# CBLN2, Cerebellin-2, Homo sapiens

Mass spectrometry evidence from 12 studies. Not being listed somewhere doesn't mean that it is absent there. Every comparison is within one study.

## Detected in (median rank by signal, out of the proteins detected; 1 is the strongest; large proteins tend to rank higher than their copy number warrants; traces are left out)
  cerebrospinal fluid  no. 610 of 1200 (5 studies, 480 to 750)
  aqueous humor  no. 700 of 1500 (2 studies, 660 to 740)
  A2780 cells  no. 4700 of 7300 (1 study)

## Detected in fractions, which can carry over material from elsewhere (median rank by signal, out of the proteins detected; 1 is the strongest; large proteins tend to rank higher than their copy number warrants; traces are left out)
  blood plasma, depleted of abundant proteins  no. 530 of 2600 (2 studies, 480 to 590)

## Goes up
  22Rv1 prostate cancer cells vs benign RWPE-1 cells, both in MEM — human 22Rv1 prostate cancer cells vs human RWPE-1 benign prostate epithelial cells — quantified only in 22Rv1 (n=3)
  cortical organoids (IDMA medium) vs undifferentiated iPSCs — 10-week cortical organoids differentiated from human induced pluripotent stem cells vs human induced pluripotent stem cells (UCLiOO017-A-1 line) — quantified only in IDMA organoid (n=3)
  cortical organoids (BrainPhys medium) vs undifferentiated iPSCs — 10-week cortical organoids differentiated from human induced pluripotent stem cells vs human induced pluripotent stem cells (UCLiOO017-A-1 line) — quantified only in BrainPhys organoid (n=3)